# F-actin-capping protein subunit beta isoform X1 (XP_017271476.1), Kryptolebias marmoratus

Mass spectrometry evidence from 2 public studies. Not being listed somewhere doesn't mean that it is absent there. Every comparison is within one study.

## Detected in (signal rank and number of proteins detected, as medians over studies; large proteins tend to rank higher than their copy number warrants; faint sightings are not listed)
* forebrain: #220 of 1200 (1 study)
* brain: #240 of 810 (1 study)
* gonad: #190 of 370 (1 study)
* liver: #460 of 800 (1 study)